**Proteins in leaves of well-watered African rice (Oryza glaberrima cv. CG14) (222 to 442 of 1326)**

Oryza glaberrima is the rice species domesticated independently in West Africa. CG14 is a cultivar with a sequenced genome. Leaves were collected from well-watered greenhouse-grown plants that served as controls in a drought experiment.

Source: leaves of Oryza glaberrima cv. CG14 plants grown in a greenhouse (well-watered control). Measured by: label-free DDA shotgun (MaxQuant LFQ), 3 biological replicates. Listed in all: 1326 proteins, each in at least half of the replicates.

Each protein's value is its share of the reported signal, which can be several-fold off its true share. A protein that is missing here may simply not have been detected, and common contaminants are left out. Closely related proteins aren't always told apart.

rank	gene_or_accession	description	amount (%)	found_in
222	CHI	Chalcone--flavanone isomerase	0.059	3/3
223	TCTP	Translationally-controlled tumor protein homolog	0.059	3/3
224	Os01g0191200	Acid phosphatase	0.059	3/3
225	Os08g0545200	Os08g0545200 protein	0.058	3/3
226	I1P7R9	Photosynthetic NDH subunit of subcomplex B 2, chloroplastic	0.057	3/3
227	B9F6V9	S5 DRBM domain-containing protein	0.056	3/3
228	Os08g0382400	Os08g0382400 protein	0.056	3/3
229	remorin1	Putative remorin 1 protein	0.056	3/3
230	A0A0E0KXG3	Peptidyl-prolyl cis-trans isomerase	0.054	3/3
231	AGPS2	Glucose-1-phosphate adenylyltransferase small subunit 2, chloroplastic/amyloplastic/cytosolic	0.054	3/3
232	LOC_Os03g41510	Oxidoreductase, aldo/keto reductase family protein, expressed	0.054	3/3
233	A0A0E0MK40	Ribosomal protein L3	0.054	3/3
234	OsI_18348	Peroxidase	0.054	3/3
235	Os06g0701100	Eukaryotic initiation factor 4A-1	0.054	3/3
236	I1QRE4	monodehydroascorbate reductase (NADH)	0.053	3/3
237	TIP2-2	Probable aquaporin TIP2-2	0.053	3/3
238	PRXIIC	Peroxiredoxin-2C	0.053	3/3
239	GLYI-11	Lactoylglutathione lyase	0.052	3/3
240	A0A0E0L1N7	Uncharacterized protein	0.052	3/3
241	CHLP	Geranylgeranyl diphosphate reductase, chloroplastic	0.051	3/3
242	rpl2-A	Large ribosomal subunit protein uL2cz/uL2cy	0.051	3/3
243	OsI_10505	mitochondrial processing peptidase	0.051	3/3
244	GF14F	14-3-3-like protein GF14-F	0.05	3/3
245	Os07g0614500	Elongation factor 1-delta 1	0.05	3/3
246	GAPC1	Glyceraldehyde-3-phosphate dehydrogenase 1, cytosolic	0.05	3/3
247	RACK1A	Small ribosomal subunit protein RACK1z	0.05	3/3
248	LOC_Os12g38000	60S ribosomal protein L2	0.049	3/3
249	Os09g0481200	Photosystem I reaction center subunit V, chloroplastic	0.049	3/3
250	THF1	Protein THYLAKOID FORMATION1, chloroplastic	0.048	3/3
251	ppc	Phosphoenolpyruvate carboxylase	0.048	3/3
252	OJ1528D07.7	Glyceraldehyde-3-phosphate dehydrogenase	0.048	3/3
253	SODA	Superoxide dismutase [Mn], mitochondrial	0.047	3/3
254	Os05g0401100	UPF0603 protein Os05g0401100, chloroplastic	0.047	3/3
255	RPL9	Large ribosomal subunit protein uL6	0.047	3/3
256	Os09g0279500	Os09g0279500 protein	0.047	3/3
257	A0A0E0M2E4	Histidine kinase/HSP90-like ATPase domain-containing protein	0.047	3/3
258	A0A0E0H916	NAD(P)H dehydrogenase subunit H	0.047	3/3
259	LOC_Os03g05730	Cell division cycle protein 48, putative, expressed	0.047	3/3
260	atpE	ATP synthase epsilon chain, chloroplastic	0.047	3/3
261	IPP	Soluble inorganic pyrophosphatase	0.046	3/3
262	A0A0E0D0K8	Superoxide dismutase	0.046	3/3
263	Os08g0359000	Os08g0359000 protein	0.045	3/3
264	A0A0E0KIQ0	Glucose-1-phosphate adenylyltransferase	0.045	3/3
265	OsI_09074	Uncharacterized protein	0.045	3/3
266	A0A0E0E625	Delta-aminolevulinic acid dehydratase	0.045	3/3
267	RPL5	Large ribosomal subunit protein uL5c	0.045	3/3
268	A0A0E0JVA6	Large ribosomal subunit protein uL3c	0.045	3/3
269	FBA3	Fructose-bisphosphate aldolase 3, cytoplasmic	0.044	3/3
270	A0A0E0CG97	Porphobilinogen deaminase, chloroplastic	0.044	3/3
271	I1QI87	Enoyl reductase (ER) domain-containing protein	0.044	3/3
272	A0A0E0GXA3	Subtilisin-like protease	0.044	3/3
273	A2X3G6	lactoylglutathione lyase	0.043	3/3
274	A2YIM5	40S ribosomal protein S18	0.043	3/3
275	I1PBD9	Large ribosomal subunit protein uL6c	0.043	3/3
276	Os01g0180300	Os01g0180300 protein	0.042	3/3
277	Os01g0357100	Ferredoxin--nitrite reductase, chloroplastic	0.042	3/3
278	Os09g0446800	Os09g0446800 protein	0.042	3/3
279	Os01g0851700	Alpha-1,4 glucan phosphorylase	0.042	3/3
280	Os05g0573700	Ketol-acid reductoisomerase, chloroplastic	0.042	3/3
281	GSTZ5	Protein IN2-1 homolog B	0.042	3/3
282	Os08g0485900	Os08g0485900 protein	0.042	3/3
283	Os08g0562700	Puromycin-sensitive aminopeptidase	0.042	3/3
284	I1P2P2	Ribosomal protein L19	0.041	3/3
285	Os08g0562100	Os08g0562100 protein	0.041	3/3
286	DXR	1-deoxy-D-xylulose 5-phosphate reductoisomerase, chloroplastic	0.041	3/3
287	LOC_Os03g34040	Ribosomal protein S5 containing protein, expressed	0.041	3/3
288	A0A0E0KC91	L-ascorbate peroxidase	0.041	3/3
289	TUBA	Tubulin alpha-2 chain	0.041	3/3
290	OsI_35105	Pyruvate kinase 1, cytosolic	0.041	3/3
291	OsI_32951	phosphoglucomutase (alpha-D-glucose-1,6-bisphosphate-dependent)	0.041	3/3
292	I1Q368	Elongation factor 1-gamma	0.04	3/3
293	Os12g0615400	2-methyl-6-phytyl-1,4-hydroquinone methyltransferase 2, chloroplastic	0.04	3/3
294	I1QYE8	Protein disulfide-isomerase	0.04	3/3
295	A0A0D3HHG1	Non-specific lipid-transfer protein	0.04	3/3
296	Q10CA9	ADP-ribosylation factor	0.04	3/3
297	Os04g0394200	OSJNBa0072K14.5 protein	0.04	3/3
298	OsI_27880	Uncharacterized protein	0.04	3/3
299	Q0D9G9	Endoplasmin homolog	0.04	3/3
300	LOC_Os12g42550	Methyl-CpG binding domain containing protein, expressed	0.04	3/3
301	BIP1	Heat shock 70 kDa protein BIP1	0.039	3/3
302	petC	Cytochrome b6-f complex iron-sulfur subunit, chloroplastic	0.039	3/3
303	Os01g0963400	Thioredoxin Y, chloroplastic	0.039	3/3
304	OsI_09127	Uncharacterized protein	0.039	3/3
305	A0A0E0ERD5	Chorismate-utilising enzyme C-terminal domain-containing protein	0.039	3/3
306	ISPG	4-hydroxy-3-methylbut-2-en-1-yl diphosphate synthase (ferredoxin), chloroplastic	0.039	3/3
307	RAN2/RAN1	GTP-binding nuclear protein Ran-2	0.039	3/3
308	Os03g0337600	Uroporphyrinogen decarboxylase 2, chloroplastic	0.039	3/3
309	Os05g0150800	Os05g0150800 protein	0.038	3/3
310	PDX11	Probable pyridoxal 5'-phosphate synthase subunit PDX1.1	0.038	3/3
311	OSJNBb0004A17.4	OSJNBb0004A17.4 protein	0.038	3/3
312	I1R4N7	Carboxyvinyl-carboxyphosphonate phosphorylmutase	0.038	3/3
313	A0A0E0JKC4	6-phosphogluconate dehydrogenase NADP-binding domain-containing protein	0.037	3/3
314	Os09g0438700	Chaperonin	0.037	3/3
315	OsJ_14740	30S ribosomal protein S11, chloroplastic	0.037	3/3
316	LOC_Os10g32348	Os10g0461100 protein	0.037	3/3
317	LOC_Os10g42299	Mitochondrial carnitine/acylcarnitine carrier, putative, expressed	0.037	3/3
318	Os02g0699600	Os02g0699600 protein	0.037	3/3
319	Os05g0456300	Os05g0456300 protein	0.037	3/3
320	OsJ_14706	1,4-alpha-glucan branching enzyme	0.036	3/3
321	OJ1572_F02.11	Putative inorganic diphosphatase	0.036	3/3
322	Os01g0711400	Glycine cleavage system P protein	0.036	3/3
323	RPS10-2/RPS10-1	Small ribosomal subunit protein eS10y	0.036	3/3
324	ADHIII	Alcohol dehydrogenase class-3	0.036	3/3
325	MSRA4	Peptide methionine sulfoxide reductase A4, chloroplastic	0.035	3/3
326	Os01g0233000	Salt stress root protein RS1	0.035	3/3
327	A0A0E0LDZ4	ATP synthase subunit O, mitochondrial	0.035	3/3
328	TIC62	Protein TIC 62, chloroplastic	0.035	3/3
329	Os02g0731600	Os02g0731600 protein	0.035	3/3
330	RPS3A	Small ribosomal subunit protein eS1	0.035	3/3
331	G6PGH1	6-phosphogluconate dehydrogenase, decarboxylating 1	0.035	3/3
332	I1NNJ0	LrgB-like family protein	0.035	3/3
333	RPS17	Small ribosomal subunit protein uS17c	0.034	3/3
334	Os01g0654500	Isocitrate dehydrogenase	0.034	3/3
335	CLPB2	Chaperone protein ClpB2, chloroplastic	0.034	3/3
336	O	Uncharacterized protein	0.034	3/3
337	Os01g0805300	Os01g0805300 protein	0.034	3/3
338	A0A0D3FVV7	Uncharacterized protein	0.034	3/3
339	Os12g0104800/Os11g0104900	Clathrin heavy chain 2	0.033	3/3
340	Os06g0256500	Glucose-6-phosphate isomerase, cytosolic B	0.033	3/3
341	LOC_Os11g29190	Small ribosomal subunit protein uS7c	0.033	3/3
342	OsI_08158	Uncharacterized protein	0.033	3/3
343	A0A0E0C0Y7	CP12 domain-containing protein	0.033	3/3
344	B8BAY9	Uncharacterized protein	0.033	3/3
345	I1QLD1	Peptidylprolyl isomerase	0.032	3/3
346	APX2	L-ascorbate peroxidase 2, cytosolic	0.032	3/3
347	OsI_38787	Thaumatin-like protein	0.032	3/3
348	OsJ_26666	Uncharacterized protein	0.032	3/3
349	Os02g0815300	Os02g0815300 protein	0.032	3/3
350	A0A0E0M7Q2	NAD-dependent epimerase/dehydratase domain-containing protein	0.032	3/3
351	A0A0E0D6U9	Beta-glucosidase	0.032	3/3
352	LOC_Os03g27260	40S ribosomal protein S6	0.032	3/3
353	B8ANT6	30S ribosomal protein S4, chloroplastic	0.032	3/3
354	LOC_Os12g14070	70 kDa heat shock protein	0.032	3/3
355	PPDK1	Pyruvate, phosphate dikinase 1, chloroplastic	0.032	3/3
356	A0A0E0M9D9	Thylakoid lumenal 17.4 kDa protein, chloroplastic	0.031	3/3
357	A0A0E0JT13	Uncharacterized protein	0.031	3/3
358	Os01g0210500	Os01g0210500 protein	0.031	3/3
359	RPS16A	Small ribosomal subunit protein uS9	0.031	3/3
360	OsJ_34598	Dirigent protein	0.031	3/3
361	Os03g0827700	DEAD-box ATP-dependent RNA helicase 3, chloroplastic	0.03	3/3
362	LIR1	Light-regulated protein, chloroplastic	0.03	3/3
363	I1NYG1	ADP,ATP carrier protein	0.03	3/3
364	Os01g0348700	OSJNBa0029H02.21 protein	0.03	3/3
365	Os02g0715400	Os02g0715400 protein	0.03	3/3
366	Os02g0131300	ATP synthase	0.03	3/3
367	A0A346RAM5	Cysteine synthase	0.03	3/3
368	OSJNBa0067E01.3	Putative thiamin biosynthesis protein	0.029	3/3
369	OsJ_10596	Thioredoxin domain-containing protein	0.029	3/3
370	Os02g0817700	3-ketoacyl-CoA thiolase-like protein	0.029	3/3
371	OsJ_15408	Isocitrate dehydrogenase	0.029	3/3
372	Os12g0124000	Os12g0124000 protein	0.029	3/3
373	OsI_22272	fructokinase	0.028	3/3
374	Os09g0327400	Glucose-6-phosphate 1-epimerase	0.028	3/3
375	TUBB5	Tubulin beta-5 chain	0.028	3/3
376	LOC_Os03g02960	Nascent polypeptide-associated complex alpha subunit, putative, expressed	0.028	3/3
377	Os01g0104400	Os01g0104400 protein	0.028	3/3
378	OJ1111_A10.15	Os05g0186000 protein	0.028	3/3
379	A0A0E0LHB5	RRM domain-containing protein	0.028	3/3
380	I1P3G1	9-cis-epoxycarotenoid dioxygenase	0.028	3/3
381	OSJNBa0016A21.128-2	40S ribosomal protein S12	0.028	3/3
382	LOC_Os10g38700	Glutathione S-transferase GSTU6, putative, expressed	0.028	3/3
383	Os12g0162800	Os12g0162800 protein	0.028	3/3
384	Os02g0194700	Lipoxygenase	0.028	3/3
385	Os02g0328300	Os02g0328300 protein	0.028	3/3
386	Os01g0913000	Thioredoxin F, chloroplastic	0.028	3/3
387	I1NNF9	2-hydroxyacyl-CoA lyase	0.028	3/3
388	GF14D	14-3-3-like protein GF14-D	0.028	3/3
389	I1NN75	Sucrose-phosphatase	0.028	3/3
390	ndhM	NAD(P)H-quinone oxidoreductase subunit M, chloroplastic	0.028	3/3
391	Os04g0435700	OSJNBa0006B20.1 protein	0.028	3/3
392	RPS4	Small ribosomal subunit protein eS4	0.027	3/3
393	OEP24	Outer envelope pore protein 24, chloroplastic	0.027	3/3
394	Os04g0665800	OSJNBa0087O24.10 protein	0.027	3/3
395	A0A0E0KW06	Oryzain alpha chain	0.027	3/3
396	OsI_15938	GrpE protein homolog	0.027	3/3
397	OsJ_12727	Small ribosomal subunit protein uS9c	0.027	2/3
398	OSJNBa0069E14.7	Glycosyl hydrolase family 3 N terminal domain containing protein, expressed	0.027	3/3
399	AGD2	Probable LL-diaminopimelate aminotransferase, chloroplastic	0.027	3/3
400	PSB28	Photosystem II reaction center PSB28 protein, chloroplastic	0.027	3/3
401	A3A8B8	Uncharacterized protein	0.027	3/3
402	ADK-B	Adenylate kinase 4	0.027	3/3
403	HMG	High mobility group protein	0.026	3/3
404	I1Q048	Glutathione peroxidase	0.026	3/3
405	OsJ_12813	Obg-like ATPase 1	0.026	3/3
406	B8AB01	Uncharacterized protein	0.026	3/3
407	I1Q4D8	Peptidylprolyl isomerase	0.026	3/3
408	Os02g0800000	CobW C-terminal domain-containing protein	0.026	3/3
409	VDAC5	Mitochondrial outer membrane protein porin 5	0.026	3/3
410	Os08g0276100	Os08g0276100 protein	0.025	3/3
411	CARB	Carbamoyl phosphate synthase arginine-specific large chain, chloroplastic	0.025	3/3
412	Os05g0445500	Os05g0445500 protein	0.025	3/3
413	OsI_03189	60S ribosomal protein L18a	0.025	3/3
414	Os02g0180200	Os02g0180200 protein	0.025	3/3
415	RAP	Aspartic proteinase	0.025	3/3
416	Q94GE8	Expressed protein	0.025	3/3
417	RPL7A-2/RPL7A-1	Large ribosomal subunit protein eL8y	0.025	3/3
418	I1PAF0	40S ribosomal protein S7	0.025	3/3
419	Os06g0683200	Os06g0683200 protein	0.025	3/3
420	OsI_08616	ornithine carbamoyltransferase	0.025	3/3
421	Os05g0503300	Os05g0503300 protein	0.024	3/3
422	OsI_26387	isopentenyl-diphosphate Delta-isomerase	0.024	3/3
423	Os07g0196200	Os07g0196200 protein	0.024	3/3
424	CPX	Oxygen-dependent coproporphyrinogen-III oxidase, chloroplastic	0.024	3/3
425	OsI_15722	glycine--tRNA ligase	0.024	3/3
426	LOC_Os12g38640	Expressed protein	0.024	2/3
427	OsI_04011	NAD(P)H dehydrogenase (quinone)	0.024	3/3
428	I1NMQ1	Peroxidase	0.024	3/3
429	PAP2	Probable plastid-lipid-associated protein 2, chloroplastic	0.024	3/3
430	UAM1	UDP-arabinopyranose mutase 1	0.024	3/3
431	TRX-X	Thioredoxin X, chloroplastic	0.023	3/3
432	OSJNBa0094F01.24	ENT domain-containing protein	0.023	3/3
433	Os08g0191100	Putative aconitate hydratase, cytoplasmic	0.023	3/3
434	rps19-A	Small ribosomal subunit protein uS19c	0.023	3/3
435	OSJNBb0075K12.36	NAD(P)H-quinone oxidoreductase subunit J, chloroplastic	0.022	3/3
436	RPS21	Small ribosomal subunit protein eS21	0.022	3/3
437	OsI_30678	Rhodanese domain-containing protein	0.022	3/3
438	OsJ_13437	PGR5-like protein 1A, chloroplastic	0.022	3/3
439	GLN1-1	Glutamine synthetase cytosolic isozyme 1-1	0.022	3/3
440	OSIGBa0148A10.12	OSIGBa0148A10.12 protein	0.022	3/3
441	ISPF	2-C-methyl-D-erythritol 2,4-cyclodiphosphate synthase, chloroplastic	0.021	3/3
442	Q7XIK5	Os04g0613600 protein	0.021	3/3